# Small molecules detected in retail ground turkey (Meleagris gallopavo) by LC-MS/MS

Supermarket ground turkey was extracted in ethanol and analysed by reversed-phase liquid chromatography coupled to positive-mode tandem mass spectrometry. Compounds were identified by matching fragment spectra to reference libraries. The wider study examined meats with and without added tetracycline.

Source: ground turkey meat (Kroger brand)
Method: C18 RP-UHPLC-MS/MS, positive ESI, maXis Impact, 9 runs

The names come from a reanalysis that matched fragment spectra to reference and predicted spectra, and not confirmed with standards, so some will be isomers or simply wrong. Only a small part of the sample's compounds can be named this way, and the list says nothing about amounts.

Tryptophan — found in 9 of 9 runs
Anserine — found in 8 of 9 runs
Carnosine — found in 7 of 9 runs
Tyrosine — found in 4 of 9 runs
3-Methylhistidine — found in 3 of 9 runs
Creatine — found in 3 of 9 runs
Nicotinamide — found in 3 of 9 runs
Phenylalanine — found in 2 of 9 runs

Creatine, anserine, carnosine and 3-methylhistidine reflect the energy metabolism and protein content of skeletal muscle.